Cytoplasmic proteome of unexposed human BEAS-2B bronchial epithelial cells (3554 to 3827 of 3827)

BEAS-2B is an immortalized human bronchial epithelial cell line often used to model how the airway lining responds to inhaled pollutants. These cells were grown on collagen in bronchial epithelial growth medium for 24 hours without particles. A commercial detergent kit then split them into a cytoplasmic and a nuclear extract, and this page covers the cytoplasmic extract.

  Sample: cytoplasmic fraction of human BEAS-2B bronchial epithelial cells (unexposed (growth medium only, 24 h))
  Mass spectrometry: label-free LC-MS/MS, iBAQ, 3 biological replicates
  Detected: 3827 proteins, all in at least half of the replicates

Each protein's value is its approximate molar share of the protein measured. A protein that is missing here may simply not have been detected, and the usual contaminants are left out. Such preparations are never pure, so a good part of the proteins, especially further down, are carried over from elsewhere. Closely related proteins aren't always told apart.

gene	protein id	protein name	abundance (ppm)	seen in	known location
KIF3A	Q9Y496	Kinesin-like protein KIF3A	3	2/3	cytoplasm and cytoskeleton
PPM1F	P49593	Protein phosphatase 1F	2.9	2/3	
ZC3H4	Q9UPT8	Zinc finger CCCH domain-containing protein 4	2.9	3/3	chromosome
RAPH1	Q70E73	Ras-associated and pleckstrin homology domains-containing protein 1	2.9	3/3	cell membrane and cell projection
OBSL1	O75147	Obscurin-like protein 1	2.9	2/3	cytoplasm and cytoskeleton
MTMR2	Q13614	Phosphatidylinositol-3,5-bisphosphate 3-phosphatase MTMR2	2.9	2/3	cytoplasm and early endosome membrane
DHX57	Q6P158	Putative ATP-dependent RNA helicase DHX57	2.9	3/3	
NOC4L	Q9BVI4	Nucleolar complex protein 4 homolog	2.9	3/3	nucleus and nucleolus
SHROOM1	Q2M3G4	Protein Shroom1	2.9	2/3	cytoplasm and cytoskeleton
PALS1	Q8N3R9	Protein PALS1	2.9	2/3	Golgi and cell membrane
RNF31	Q96EP0	E3 ubiquitin-protein ligase RNF31	2.9	3/3	cytoplasm
CTTNBP2NL	Q9P2B4	CTTNBP2 N-terminal-like protein	2.9	3/3	cell projection and lamellipodium
CDC45	O75419	Cell division control protein 45 homolog	2.8	2/3	nucleus and chromosome
DOCK7	Q96N67	Dedicator of cytokinesis protein 7	2.8	3/3	cell projection and axon
STRIP1	Q5VSL9	Striatin-interacting protein 1	2.8	2/3	cytoplasm
WDR12	Q9GZL7	Ribosome biogenesis protein WDR12	2.8	2/3	nucleus and nucleolus
PIGG	Q5H8A4	GPI ethanolamine phosphate transferase 2, catalytic subunit	2.8	3/3	endoplasmic reticulum
FBXL18	Q96ME1	F-box/LRR-repeat protein 18	2.8	2/3	
SKA3	Q8IX90	Spindle and kinetochore-associated protein 3	2.8	3/3	cytoplasm and cytoskeleton
TRAPPC11	Q7Z392	Trafficking protein particle complex subunit 11	2.8	3/3	Golgi
GTF3C4	Q9UKN8	General transcription factor 3C polypeptide 4	2.8	3/3	nucleus
ANLN	Q9NQW6	Anillin	2.8	2/3	nucleus and cytoplasm
GCAT	O75600	2-amino-3-ketobutyrate coenzyme A ligase, mitochondrial	2.7	2/3	mitochondrion and nucleus
TNS2	Q63HR2	Tensin-2	2.7	3/3	cell junction and focal adhesion
PALLD	Q8WX93	Palladin	2.7	3/3	cytoplasm and cytoskeleton
METTL3	Q86U44	N(6)-adenosine-methyltransferase catalytic subunit METTL3	2.7	2/3	nucleus and cytoplasm
GINS3	Q9BRX5	DNA replication complex GINS protein PSF3	2.7	2/3	nucleus and chromosome
ATG16L1	Q676U5	Autophagy-related protein 16-1	2.7	3/3	cytoplasm and preautophagosomal structure membrane
KIF13B	Q9NQT8	Kinesin-like protein KIF13B	2.7	3/3	cytoplasm and cytoskeleton
CNOT6L/CNOT6	Q96LI5	CCR4-NOT transcription complex subunit 6-like	2.7	2/3	cytoplasm and nucleus
PRRC2A	P48634	Protein PRRC2A	2.7	3/3	cytoplasm and nucleus
PRKACB	P22694	cAMP-dependent protein kinase catalytic subunit beta	2.7	2/3	cytoplasm and cell membrane
BUB1B	O60566	Mitotic checkpoint serine/threonine-protein kinase BUB1 beta	2.6	3/3	cytoplasm and nucleus
SH3BP4	Q9P0V3	SH3 domain-binding protein 4	2.6	2/3	membrane and clathrin-coated pit
DST	Q03001	Dystonin	2.6	3/3	cytoplasm and cytoskeleton
NCAPG2	Q86XI2	Condensin-2 complex subunit G2	2.6	3/3	nucleus
SMG6	Q86US8	Telomerase-binding protein EST1A	2.6	3/3	nucleus and nucleolus
RNF40	O75150	E3 ubiquitin-protein ligase BRE1B	2.6	3/3	nucleus
CORO1A	P31146	Coronin-1A	2.6	2/3	cytoplasm and cytoskeleton
NBAS	A2RRP1	NBAS subunit of NRZ tethering complex	2.5	3/3	cytoplasm and endoplasmic reticulum
SLC12A7	Q9Y666	Solute carrier family 12 member 7	2.5	2/3	cell membrane
RANBP10	Q6VN20	Ran-binding protein 10	2.5	2/3	cytoplasm and cytosol
PTCD1	O75127	Pentatricopeptide repeat-containing protein 1, mitochondrial	2.5	2/3	mitochondrion
MRC2	Q9UBG0	C-type mannose receptor 2	2.5	2/3	membrane
NUP160	Q12769	Nuclear pore complex protein Nup160	2.5	3/3	nucleus and nuclear pore complex
ANKZF1	Q9H8Y5	tRNA endonuclease ANKZF1	2.5	2/3	cytoplasm
BOP1	Q14137	Ribosome biogenesis protein BOP1	2.5	2/3	nucleus and nucleolus
ARMH3	Q5T2E6	Armadillo-like helical domain-containing protein 3	2.5	2/3	Golgi and cytoplasm
IL1RAP	Q9NPH3	Interleukin-1 receptor accessory protein	2.5	2/3	cell membrane and secreted
OSBPL6	Q9BZF3	Oxysterol-binding protein-related protein 6	2.4	3/3	cytoplasm and cytosol
DIS3L2	Q8IYB7	DIS3-like exonuclease 2	2.4	3/3	cytoplasm and p-body
AKAP10	O43572	A-kinase anchor protein 10, mitochondrial	2.4	2/3	mitochondrion and membrane
SNIP1	Q8TAD8	Smad nuclear-interacting protein 1	2.4	2/3	nucleus
FNDC3A	Q9Y2H6	Fibronectin type-III domain-containing protein 3A	2.4	2/3	Golgi
OSBPL1A	Q9BXW6	Oxysterol-binding protein-related protein 1	2.4	3/3	late endosome
METTL15	A6NJ78	12S rRNA N(4)-cytidine methyltransferase METTL15	2.4	2/3	mitochondrion
STAMBP	O95630	STAM-binding protein	2.4	2/3	nucleus and membrane
MAGED1	Q9Y5V3	Melanoma-associated antigen D1	2.4	3/3	cytoplasm and cell membrane
CHUK	O15111	Inhibitor of nuclear factor kappa-B kinase subunit alpha	2.4	2/3	cytoplasm and nucleus
NUP188	Q5SRE5	Nucleoporin NUP188	2.4	3/3	nucleus and nuclear pore complex
PRKD2	Q9BZL6	Serine/threonine-protein kinase D2	2.3	2/3	cytoplasm and cell membrane
ISCA2	Q86U28	Iron-sulfur cluster assembly 2 homolog, mitochondrial	2.3	2/3	mitochondrion
OXR1	Q8N573	Oxidation resistance protein 1	2.3	3/3	mitochondrion
GPCPD1	Q9NPB8	Glycerophosphocholine phosphodiesterase GPCPD1	2.3	2/3	cytoplasm and cytosol
SYNE3	Q6ZMZ3	Nesprin-3	2.3	2/3	nucleus and rough endoplasmic reticulum
OSBPL5	Q9H0X9	Oxysterol-binding protein-related protein 5	2.3	3/3	endoplasmic reticulum
RRP9	O43818	U3 small nucleolar RNA-interacting protein 2	2.3	2/3	nucleus and nucleolus
NUDT15	Q9NV35	Nucleotide triphosphate diphosphatase NUDT15	2.3	3/3	
UBR2	Q8IWV8	E3 ubiquitin-protein ligase UBR2	2.3	2/3	nucleus and chromosome
EARS2	Q5JPH6	Nondiscriminating glutamyl-tRNA synthetase EARS2, mitochondrial	2.3	2/3	mitochondrion
STK11IP	Q8N1F8	Serine/threonine-protein kinase 11-interacting protein	2.3	3/3	cytoplasm
PNPLA6	Q8IY17	Patatin-like phospholipase domain-containing protein 6	2.3	3/3	endoplasmic reticulum
MICALL1	Q8N3F8	MICAL-like protein 1	2.2	3/3	recycling endosome membrane and late endosome membrane
OTUD7B	Q6GQQ9	OTU domain-containing protein 7B	2.2	3/3	cytoplasm and nucleus
ALDH1L1	O75891	Cytosolic 10-formyltetrahydrofolate dehydrogenase	2.2	3/3	cytoplasm and cytosol
STK39	Q9UEW8	STE20/SPS1-related proline-alanine-rich protein kinase	2.2	2/3	cytoplasm and nucleus
COG5	Q9UP83	Conserved oligomeric Golgi complex subunit 5	2.2	2/3	cytoplasm and cytosol
TANC2	Q9HCD6	Protein TANC2	2.2	3/3	cell projection and dendritic spine
RPTOR	Q8N122	Regulatory-associated protein of mTOR	2.2	3/3	lysosome and cytoplasm
BICC1	Q9H694	Protein bicaudal C homolog 1	2.2	2/3	cytoplasm
CCDC97	Q96F63	Coiled-coil domain-containing protein 97	2.2	2/3	nucleus
USP19	O94966	Ubiquitin carboxyl-terminal hydrolase 19	2.2	2/3	endoplasmic reticulum
SIK3	Q9Y2K2	Serine/threonine-protein kinase SIK3	2.2	2/3	cytoplasm
AP4M1	O00189	AP-4 complex subunit mu-1	2.2	2/3	Golgi and early endosome
PEX13	Q92968	Peroxisomal membrane protein PEX13	2.2	3/3	peroxisome
PNKP	Q96T60	Bifunctional polynucleotide phosphatase/kinase	2.2	2/3	nucleus and chromosome
LIMCH1	Q9UPQ0	LIM and calponin homology domains-containing protein 1	2.2	3/3	cytoplasm and cytoskeleton
MLH1	P40692	DNA mismatch repair protein Mlh1	2.1	3/3	nucleus and chromosome
ANAPC4	Q9UJX5	Anaphase-promoting complex subunit 4	2.1	3/3	nucleus
SPECC1L	Q69YQ0	Cytospin-A	2.1	2/3	cytoplasm and cytoskeleton
SPDL1	Q96EA4	Protein Spindly	2.1	2/3	cytoplasm and cytoskeleton
PIK3CB	P42338	Phosphatidylinositol 4,5-bisphosphate 3-kinase catalytic subunit beta isoform	2.1	2/3	cytoplasm and nucleus
SPAG1	Q07617	Sperm-associated antigen 1	2.1	3/3	cytoplasm and dynein axonemal particle
SLC4A2	P04920	Anion exchange protein 2	2.1	2/3	apical cell membrane and basolateral cell membrane
BCR	P11274	Breakpoint cluster region protein	2.1	2/3	postsynaptic density and cell projection
XRN1	Q8IZH2	5'-3' exoribonuclease 1	2.1	2/3	cytoplasm
MAP4K3	Q8IVH8	Mitogen-activated protein kinase kinase kinase kinase 3	2.1	2/3	
PARD3	Q8TEW0	Partitioning defective 3 homolog	2	2/3	cytoplasm and endomembrane system
C9orf78	Q9NZ63	Splicing factor C9orf78	2	2/3	nucleus and chromosome
TRIM16	O95361	Tripartite motif-containing protein 16	2	2/3	cytoplasm
PDK3	Q15120	[Pyruvate dehydrogenase (acetyl-transferring)] kinase isozyme 3, mitochondrial	2	2/3	mitochondrion
BECN1	Q14457	Beclin-1	2	2/3	cytoplasm and Golgi
AKT2	P31751	RAC-beta serine/threonine-protein kinase	2	3/3	cytoplasm and nucleus
CACTIN	Q8WUQ7	Splicing factor Cactin	2	2/3	nucleus and cytoplasm
TASOR	Q9UK61	Protein TASOR	2	2/3	nucleus and chromosome
MARK3	P27448	MAP/microtubule affinity-regulating kinase 3	2	2/3	cell membrane and cell projection
TFB2M	Q9H5Q4	Dimethyladenosine transferase 2, mitochondrial	2	2/3	mitochondrion
NEBL	O76041	Nebulette	2	2/3	cytoplasm
CPSF2	Q9P2I0	Cleavage and polyadenylation specificity factor subunit 2	2	3/3	nucleus
FOXRED2	Q8IWF2	FAD-dependent oxidoreductase domain-containing protein 2	2	2/3	endoplasmic reticulum
CDAN1	Q8IWY9	Codanin-1	2	2/3	cytoplasm and nucleus
CPSF1	Q10570	Cleavage and polyadenylation specificity factor subunit 1	1.9	2/3	nucleus and nucleoplasm
CDKN2AIP	Q9NXV6	CDKN2A-interacting protein	1.9	3/3	nucleus and nucleoplasm
IRS1	P35568	Insulin receptor substrate 1	1.9	3/3	cytoplasm and nucleus
EXOC6	Q8TAG9	Exocyst complex component 6	1.9	2/3	cytoplasm and perinuclear region
CLIP2	Q9UDT6	CAP-Gly domain-containing linker protein 2	1.9	3/3	cytoplasm and cytoskeleton
TANC1	Q9C0D5	Protein TANC1	1.9	3/3	postsynaptic density
PI4KA	P42356	Phosphatidylinositol 4-kinase alpha	1.9	3/3	cytoplasm and cell membrane
PARP2	Q9UGN5	Poly [ADP-ribose] polymerase 2	1.9	2/3	nucleus and chromosome
ITPRID2	P28290	Protein ITPRID2	1.9	2/3	cytoplasm
CEP170	Q5SW79	Centrosomal protein of 170 kDa	1.9	2/3	cytoplasm and cytoskeleton
SYNE1	Q8NF91	Nesprin-1	1.9	3/3	nucleus and cytoplasm
LTN1	O94822	E3 ubiquitin-protein ligase listerin	1.9	2/3	cytoplasm and cytosol
CARMIL1	Q5VZK9	F-actin-uncapping protein LRRC16A	1.9	2/3	cytoplasm and cytoskeleton
NOL7	Q9UMY1	U3 small nucleolar RNA-associated protein NOL7	1.9	2/3	nucleus and nucleolus
ARHGEF18	Q6ZSZ5	Rho guanine nucleotide exchange factor 18	1.9	2/3	cytoplasm and cytoskeleton
UACA	Q9BZF9	Uveal autoantigen with coiled-coil domains and ankyrin repeats	1.8	2/3	nucleus and cytoplasm
RAPGEF6	Q8TEU7	Rap guanine nucleotide exchange factor 6	1.8	3/3	cytoplasm and cell membrane
NF1	P21359	Neurofibromin	1.8	3/3	nucleus and nucleolus
ME3	Q16798	NADP-dependent malic enzyme, mitochondrial	1.8	3/3	mitochondrion
BTAF1	O14981	TATA-binding protein-associated factor 172	1.8	3/3	nucleus
N4BP1	O75113	NEDD4-binding protein 1	1.8	2/3	cytoplasm and cytosol
INTS3	Q68E01	Integrator complex subunit 3	1.8	3/3	nucleus and cytoplasm
LRRC8C	Q8TDW0	Volume-regulated anion channel subunit LRRC8C	1.8	2/3	cell membrane and endoplasmic reticulum
PNISR	Q8TF01	Arginine/serine-rich protein PNISR	1.8	2/3	nucleus
CEP131	Q9UPN4	Centrosomal protein of 131 kDa	1.8	2/3	cytoplasm and cytoskeleton
WASHC2C	Q9Y4E1	WASH complex subunit 2C	1.8	2/3	early endosome membrane and cell membrane
PATL1	Q86TB9	Protein PAT1 homolog 1	1.8	2/3	cytoplasm and p-body
MINK1	Q8N4C8	Misshapen-like kinase 1	1.8	3/3	cytoplasm and postsynaptic density
STXBP5	Q5T5C0	Syntaxin-binding protein 5	1.8	2/3	cytoplasm and cell membrane
SAMD9	Q5K651	Sterile alpha motif domain-containing protein 9	1.7	3/3	cytoplasm
PHLPP1	O60346	PH domain leucine-rich repeat-containing protein phosphatase 1	1.7	3/3	cytoplasm and membrane
TTYH3	Q9C0H2	Protein tweety homolog 3	1.7	2/3	cell membrane
ARAP3	Q8WWN8	Arf-GAP with Rho-GAP domain, ANK repeat and PH domain-containing protein 3	1.7	2/3	cytoplasm and cytoskeleton
AGL	P35573	Glycogen debranching enzyme	1.7	2/3	cytoplasm
KIF3B	O15066	Kinesin-like protein KIF3B	1.7	3/3	cytoplasm and cytoskeleton
KIF21A	Q7Z4S6	Kinesin-like protein KIF21A	1.7	3/3	cytoplasm and cytoskeleton
HDAC7	Q8WUI4	Histone deacetylase 7	1.7	2/3	nucleus and cytoplasm
CNNM3	Q8NE01	Metal transporter CNNM3	1.7	2/3	cell membrane
CGN	Q9P2M7	Cingulin	1.7	2/3	cell junction and tight junction
HEATR5B	Q9P2D3	HEAT repeat-containing protein 5B	1.6	3/3	cytoplasm and perinuclear region
GTPBP4	Q9BZE4	GTP-binding protein 4	1.6	2/3	nucleus and nucleolus
RFTN1	Q14699	Raftlin	1.6	2/3	cell membrane and cytoplasm
GNL2	Q13823	Nucleolar GTP-binding protein 2	1.6	2/3	nucleus and nucleolus
PHC2	Q8IXK0	Polyhomeotic-like protein 2	1.6	2/3	nucleus
PLEK2	Q9NYT0	Pleckstrin-2	1.6	2/3	cell projection and lamellipodium membrane
SEC14L1	Q92503	SEC14-like protein 1	1.6	2/3	cytoplasm and Golgi
DDHD2	O94830	Triacylglycerol hydrolase DDHD2	1.6	2/3	cytoplasm and cytosol
PXDN	Q92626	Peroxidasin homolog	1.6	3/3	secreted and extracellular space
PROS1	P07225	Vitamin K-dependent protein S	1.6	2/3	secreted
CWC15	Q9P013	Spliceosome-associated protein CWC15 homolog	1.6	2/3	nucleus
TTC28	Q96AY4	Tetratricopeptide repeat protein 28	1.6	2/3	cytoplasm and cytoskeleton
C2CD2	Q9Y426	C2 domain-containing protein 2	1.5	2/3	membrane
AFAP1L2	Q8N4X5	Actin filament-associated protein 1-like 2	1.5	2/3	cytoplasm
VPS39	Q96JC1	Vam6/Vps39-like protein	1.5	2/3	cytoplasm and lysosome
ITSN1	Q15811	Intersectin-1	1.5	3/3	endomembrane system and synapse
RNGTT	O60942	mRNA-capping enzyme	1.5	2/3	nucleus
TAOK1	Q7L7X3	Serine/threonine-protein kinase TAO1	1.5	2/3	cytoplasm
CEP250	Q9BV73	Centrosome-associated protein CEP250	1.5	2/3	cytoplasm and perinuclear region
POLR3A	O14802	DNA-directed RNA polymerase III subunit RPC1	1.5	3/3	nucleus and cytoplasm
ORC3	Q9UBD5	Origin recognition complex subunit 3	1.5	3/3	nucleus and chromosome
IRF2BPL	Q9H1B7	Probable E3 ubiquitin-protein ligase IRF2BPL	1.5	2/3	nucleus
AFF4	Q9UHB7	AF4/FMR2 family member 4	1.5	2/3	nucleus and chromosome
WDR62	O43379	WD repeat-containing protein 62	1.5	2/3	nucleus and cytoplasm
ERBB2	P04626	Receptor tyrosine-protein kinase erbB-2	1.5	2/3	cell membrane and cell projection
SRGAP1	Q7Z6B7	SLIT-ROBO Rho GTPase-activating protein 1	1.4	2/3	
NCAPD3	P42695	Condensin-2 complex subunit D3	1.4	2/3	nucleus
RPAP1	Q9BWH6	RNA polymerase II-associated protein 1	1.4	2/3	nucleus
LRRC1	Q9BTT6	Leucine-rich repeat-containing protein 1	1.4	3/3	cytoplasm and membrane
NISCH	Q9Y2I1	Nischarin	1.4	2/3	cell membrane and cytoplasm
RASAL2	Q9UJF2	Ras GTPase-activating protein nGAP	1.4	3/3	
CHD6	Q8TD26	Chromodomain-helicase-DNA-binding protein 6	1.4	2/3	nucleus and nucleoplasm
ERCC5	P28715	DNA excision repair protein ERCC-5	1.4	2/3	nucleus and chromosome
MIA2	Q96PC5	Melanoma inhibitory activity protein 2	1.4	2/3	endoplasmic reticulum
TIMELESS	Q9UNS1	Protein timeless homolog	1.3	2/3	nucleus and chromosome
POLE	Q07864	DNA polymerase epsilon catalytic subunit A	1.3	3/3	nucleus
VPS16	Q9H269	Vacuolar protein sorting-associated protein 16 homolog	1.3	3/3	late endosome membrane and lysosome
TBC1D8	O95759	TBC1 domain family member 8	1.3	2/3	
BORCS6	Q96GS4	BLOC-1-related complex subunit 6	1.3	2/3	lysosome
WDR70	Q9NW82	WD repeat-containing protein 70	1.3	2/3	
CEMIP2	Q9UHN6	Cell surface hyaluronidase CEMIP2	1.3	2/3	cell membrane
RAI14	Q9P0K7	Ankycorbin	1.3	2/3	cytoplasm and cytoskeleton
PACS1	Q6VY07	Phosphofurin acidic cluster sorting protein 1	1.3	2/3	Golgi
HERC2	O95714	E3 ubiquitin-protein ligase HERC2	1.3	2/3	cytoplasm and cytoskeleton
ZZEF1	O43149	Zinc finger ZZ-type and EF-hand domain-containing protein 1	1.3	3/3	
ABCB8	Q9NUT2	Mitochondrial potassium channel ATP-binding subunit	1.2	2/3	mitochondrion
DCAF1	Q9Y4B6	DDB1- and CUL4-associated factor 1	1.2	2/3	cytoplasm and nucleus
TAF6	P49848	Transcription initiation factor TFIID subunit 6	1.2	3/3	nucleus
CAMSAP2	Q08AD1	Calmodulin-regulated spectrin-associated protein 2	1.2	2/3	cytoplasm and cytoskeleton
MRTFB	Q9ULH7	Myocardin-related transcription factor B	1.2	2/3	nucleus
EIF2AK4	Q9P2K8	eIF-2-alpha kinase GCN2	1.2	3/3	cytoplasm
DIAPH2	O60879	Protein diaphanous homolog 2	1.2	2/3	cytoplasm and cytosol
VPS13C	Q709C8	Intermembrane lipid transfer protein VPS13C	1.2	3/3	mitochondrion and lipid droplet
DYNC2H1	Q8NCM8	Cytoplasmic dynein 2 heavy chain 1	1.2	3/3	cytoplasm and cytoskeleton
NFKB2	Q00653	Nuclear factor NF-kappa-B p100 subunit	1.1	3/3	nucleus and cytoplasm
DNAH7	Q8WXX0	Dynein axonemal heavy chain 7	1.1	3/3	cytoplasm and cytoskeleton
TBC1D10A	Q9BXI6	TBC1 domain family member 10A	1.1	2/3	cell projection and microvillus
EXOC6B	Q9Y2D4	Exocyst complex component 6B	1.1	2/3	
ATP13A3	Q9H7F0	Polyamine-transporting ATPase 13A3	1.1	2/3	recycling endosome membrane and early endosome membrane
ANAPC1	Q9H1A4	Anaphase-promoting complex subunit 1	1.1	3/3	
CRNKL1	Q9BZJ0	Crooked neck-like protein 1	1.1	2/3	nucleus
IRS2	Q9Y4H2	Insulin receptor substrate 2	1.1	3/3	cytoplasm and cytosol
ARB2A	Q8WUF8	Cotranscriptional regulator ARB2A	1.1	2/3	nucleus and cytoplasm
ZNFX1	Q9P2E3	NFX1-type zinc finger-containing protein 1	1.1	2/3	mitochondrion and cytoplasm
PRMT6	Q96LA8	Protein arginine N-methyltransferase 6	1.1	2/3	nucleus
THADA	Q6YHU6	tRNA (32-2'-O)-methyltransferase regulator THADA	1.1	2/3	
RNF123	Q5XPI4	E3 ubiquitin-protein ligase RNF123	1	3/3	cytoplasm
DOCK1	Q14185	Dedicator of cytokinesis protein 1	1	2/3	cytoplasm and membrane
EPPK1	P58107	Epiplakin	0.99	3/3	cytoplasm and cytoskeleton
GOLGA1	Q92805	Golgin subfamily A member 1	0.96	2/3	Golgi and cytoplasmic vesicle
CWC22	Q9HCG8	Pre-mRNA-splicing factor CWC22 homolog	0.96	2/3	nucleus
RBM28	Q9NW13	RNA-binding protein 28	0.96	2/3	nucleus and nucleolus
COL4A2	P08572	Collagen alpha-2(IV) chain	0.95	2/3	secreted and extracellular space
FOCAD	Q5VW36	Focadhesin	0.95	3/3	cell junction and focal adhesion
PRRC2B	Q5JSZ5	Protein PRRC2B	0.94	3/3	
STARD7	Q9NQZ5	StAR-related lipid transfer protein 7, mitochondrial	0.91	2/3	mitochondrion
MYO9B	Q13459	Unconventional myosin-IXb	0.88	3/3	cytoplasm and cell cortex
RRP12	Q5JTH9	RRP12-like protein	0.88	2/3	nucleus and nucleolus
TRIO	O75962	Triple functional domain protein	0.86	3/3	cytoplasm and cell projection
VPS13A	Q96RL7	Intermembrane lipid transfer protein VPS13A	0.85	2/3	mitochondrion and endoplasmic reticulum
MRPL30	Q8TCC3	Large ribosomal subunit protein uL30m	0.83	2/3	mitochondrion
CCDC186	Q7Z3E2	Coiled-coil domain-containing protein 186	0.82	2/3	
WDR81	Q562E7	WD repeat-containing protein 81	0.82	2/3	early endosome membrane and late endosome membrane
DMD	P11532	Dystrophin	0.81	2/3	cell membrane and sarcolemma
CCNK	O75909	Cyclin-K	0.81	3/3	nucleus
LRCH3	Q96II8	DISP complex protein LRCH3	0.79	2/3	cytoplasm
CCDC8	Q9H0W5	Coiled-coil domain-containing protein 8	0.79	3/3	cytoplasm and cytoskeleton
RANBP6	O60518	Ran-binding protein 6	0.78	2/3	cytoplasm and nucleus
EDRF1	Q3B7T1	Erythroid differentiation-related factor 1	0.78	2/3	nucleus
USP28	Q96RU2	Ubiquitin carboxyl-terminal hydrolase 28	0.75	2/3	nucleus and nucleoplasm
HDAC6	Q9UBN7	Protein deacetylase HDAC6	0.73	3/3	cytoplasm and cytoskeleton
ASAP1	Q9ULH1	Arf-GAP with SH3 domain, ANK repeat and PH domain-containing protein 1	0.72	2/3	cytoplasm and membrane
AKAP11	Q9UKA4	A-kinase anchor protein 11	0.71	2/3	cytoplasm and cytoskeleton
ALDH3A1	P30838	Aldehyde dehydrogenase, dimeric NADP-preferring	0.7	2/3	cytoplasm
REPIN1	Q9BWE0	DNA-binding protein REPIN1	0.69	3/3	nucleus and cytoplasm
GALNT3	Q14435	Polypeptide N-acetylgalactosaminyltransferase 3	0.68	2/3	Golgi
LRRC42	Q9Y546	Leucine-rich repeat-containing protein 42	0.68	2/3	
SMC1B	Q8NDV3	Structural maintenance of chromosomes protein 1B	0.66	3/3	nucleus and chromosome
LCMT2	O60294	tRNA wybutosine-synthesizing protein 4	0.66	2/3	
PAG1	Q9NWQ8	Phosphoprotein associated with glycosphingolipid-enriched microdomains 1	0.65	2/3	cell membrane
NOMO1	Q15155	BOS complex subunit NOMO1	0.61	3/3	endoplasmic reticulum
VWA8	A3KMH1	von Willebrand factor A domain-containing protein 8	0.6	2/3	mitochondrion and peroxisome
PCM1	Q15154	Pericentriolar material 1 protein	0.55	2/3	cytoplasm and cytoskeleton
DNMBP	Q6XZF7	Dynamin-binding protein	0.51	2/3	cytoplasm and Golgi
MYCBP2	O75592	E3 ubiquitin-protein ligase MYCBP2	0.48	2/3	nucleus and cell projection
RICTOR	Q6R327	Rapamycin-insensitive companion of mTOR	0.46	3/3	cell membrane and endoplasmic reticulum
EVPL	Q92817	Envoplakin	0.38	3/3	cell junction and desmosome
DICER1	Q9UPY3	Endoribonuclease Dicer	0.35	3/3	cytoplasm and perinuclear region
GPATCH8	Q9UKJ3	G patch domain-containing protein 8	0.35	3/3	
HELZ	P42694	Probable helicase with zinc finger domain	0.31	2/3	nucleus
CYP2S1	Q96SQ9	Cytochrome P450 2S1	0.31	2/3	endoplasmic reticulum and microsome membrane
SH3BP5L	Q7L8J4	SH3 domain-binding protein 5-like	0.28	2/3	
SNAPC1	Q16533	snRNA-activating protein complex subunit 1	0.28	2/3	nucleus
RSAD1	Q9HA92	Radical S-adenosyl methionine domain-containing protein 1, mitochondrial	0.27	2/3	mitochondrion
SYNE2	Q8WXH0	Nesprin-2	0.26	2/3	nucleus and sarcoplasmic reticulum membrane
ARHGAP21	Q5T5U3	Rho GTPase-activating protein 21	0.25	2/3	Golgi and cell junction
AMBRA1	Q9C0C7	Activating molecule in BECN1-regulated autophagy protein 1	0.22	3/3	endoplasmic reticulum and cytoplasm
IFRD2	Q12894	Interferon-related developmental regulator 2	0.17	2/3	
KIDINS220	Q9ULH0	Kinase D-interacting substrate of 220 kDa	0.16	2/3	membrane and late endosome
HERC1	Q15751	Probable E3 ubiquitin-protein ligase HERC1	0.15	2/3	membrane and cytoplasm
CPAP	Q9HC77	Centrosomal P4.1-associated protein	0.13	2/3	cytoplasm and cytoskeleton
AKAP9	Q99996	A-kinase anchor protein 9	0.11	3/3	Golgi and cytoplasm
ZFYVE26	Q68DK2	Zinc finger FYVE domain-containing protein 26	0.1	3/3	cytoplasm and cytoskeleton
TNRC6B	Q9UPQ9	Trinucleotide repeat-containing gene 6B protein	0.065	2/3	cytoplasm and p-body